# Potassium-transporting ATPase alpha chain 2 (ATP12A), Homo sapiens [P54707]

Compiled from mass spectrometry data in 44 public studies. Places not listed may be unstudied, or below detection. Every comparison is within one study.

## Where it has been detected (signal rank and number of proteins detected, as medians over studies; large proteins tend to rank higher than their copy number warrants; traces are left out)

- parietal cortex | #66 of 3700 (1 study)
- occipital cortex | #87 of 3800 (1 study)
- temporal lobe | #120 of 3800 (1 study)
- medulla oblongata | #120 of 2900 (1 study)
- adrenal gland | #480 of 3600 (1 study)
- SEM cells | #790 of 8100 (1 study)
- ovary | #430 of 2300 (1 study)
- fibroblasts (Homo sapiens with Human betaherpesvirus 5) | #800 of 6900 (1 study)
- thyroid | #580 of 2200 (1 study)
- appendix | #670 of 2000 (1 study)
- ACH-3P cells | #880 of 2600 (1 study)
- seminal vesicle | #750 of 1800 (1 study)
- epidermis | #750 of 1900 (1 study)
- tonsil | #830 of 2200 (1 study)
- HFFF-TERT fibroblasts (Homo sapiens with human cytomegalovirus) | #1400 of 5800 (1 study)
- Caki-1 cells | #900 of 2200 (1 study)
- anus | #1000 of 2600 (1 study)
- prefrontal cortex | #820 of 1500 (1 study)
- NCI-H292 cells | #1700 of 6000 (1 study)
- aortic smooth muscle cells | #1700 of 5300 (1 study)
- motor cortex | #1500 of 3000 (1 study)
- frontal cortex | #2000 of 5300 (2 studies, 99 to 3800)
- fibroblasts | #2500 of 7000 (2 studies, 900 to 4100)
- HFFF-TERT fibroblasts (Homo sapiens with Human betaherpesvirus 5) | #2600 of 7800 (1 study)
- organotypic epidermis | #2500 of 6700 (1 study)
- pancreatic duct-like organoids | #2100 of 4200 (1 study)
- BeWo b30 cells | #1900 of 3400 (1 study)
- hepatocytes | #2600 of 4500 (1 study)
- bronchial epithelial cells | #2400 of 3700 (1 study)
- renal proximal tubular epithelial cells (Homo sapiens with BK polyomavirus) | #3400 of 7500 (1 study)
- HFFF-TERT fibroblasts (Homo sapiens with Vaccinia virus) | #3400 of 6900 (2 studies, 3000 to 3800)
- renal proximal tubular epithelial cells | #3600 of 7500 (1 study)
- MV4-11 cells | #3700 of 7400 (1 study)
- cardiac organoids | #3700 of 6600 (1 study)
- fibroblasts (Homo sapiens with human cytomegalovirus) | #3700 of 6600 (1 study)
- DKFZ-BT40 cells | #3400 of 5600 (1 study)
- fibroblasts (Homo sapiens with Murine respirovirus) | #4000 of 7300 (1 study)
- SK-N-BE(2) cells | #4000 of 7600 (1 study)
- bronchial epithelial cells (Homo sapiens with Severe acute respiratory syndrome-related coronavirus) | #3700 of 5400 (1 study)
- urothelial cells | #4400 of 7500 (1 study)
- urothelial cells (Homo sapiens with BK polyomavirus) | #4600 of 7500 (1 study)
- CD34+ hematopoietic stem/progenitor cells | #4900 of 7000 (1 study)

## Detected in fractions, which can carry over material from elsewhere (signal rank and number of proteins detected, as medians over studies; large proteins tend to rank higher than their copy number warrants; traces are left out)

- bronchial epithelial cells, mucus | #110 of 4000 (1 study)
- bronchial epithelial cells, apical secretome | #79 of 500 (1 study)
- nasal epithelial cells, mucus | #280 of 4000 (1 study)
- frontal cortex, extracellular matrix | #160 of 900 (1 study)
- urine, extracellular vesicles | #230 of 1500 (3 studies, 130 to 340)
- subventricular zone, extracellular matrix | #160 of 700 (1 study)
- Man-13 embryonic stem cells, culture medium | #300 of 2300 (1 study)
- fibroblasts, organelles | #1100 of 6700 (1 study)
- fibroblasts, organelles (Homo sapiens with Murine respirovirus) | #1200 of 6700 (1 study)
- K562 cells, lysosomes | #1100 of 3700 (1 study)

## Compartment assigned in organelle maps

- plasma membrane | MRC-5 cells, HFFF2 cells, fibroblasts

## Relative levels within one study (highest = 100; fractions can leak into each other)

- upper aerodigestive tract cancer cell lines 100, endometrium cancer cell lines 84, thyroid cancer cells 83, central nervous system cancer cell lines 82, down to haematopoietic and lymphoid cancer cell lines 33

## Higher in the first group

- term vs second trimester gestation — extracellular vesicles isolated from human amniotic fluid — 3.4× (n=6)
- DZNep vs vehicle, SARS-CoV-2 infected — primary normal human bronchial epithelial cells (NHBE) grown in culture — 2.1× (n=6)
- STM METTL3 inhibitor vs DMSO — cultured human cells — 1.3× (n=4)
- menadione vs untreated — human DU145 prostate cancer cells — 2× (n=4)
- 9 days of differentiation vs undifferentiated iPSCs — human iPSC-derived NGN2-induced glial-free excitatory neurons (igNeurons) differentiated from iPSCs — 6× (n=3)
- day 15 vs day 9 of differentiation — human iPSC-derived NGN2-induced glial-free excitatory neurons (igNeurons) differentiated from iPSCs — 1.6× (n=3)
- day 40 neurons vs undifferentiated iPSCs — human iPSC-derived NGN2-induced glial-free excitatory neurons (igNeurons) differentiated from iPSCs — 16× (n=3)
- ATP6V1E1 knockdown vs non-targeting control — lysosomes isolated by Lyso-IP from human K562 CRISPRi cells (total lysosomal extract) — 2× (n=3)
- palbociclib (7 days) vs DMSO — serum-free culture medium of human MDA-MB-231 breast cancer cells — 3× (n=3)
- formalin-fixed paraffin-embedded vs fresh frozen preservation — WHO grade I meningioma tumour tissue from patients — 3.5× (n=8)

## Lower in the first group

- diabetic kidney disease vs non-diseased kidney — formalin-fixed paraffin-embedded kidney explant tissue from humans — 2.3× (n=5)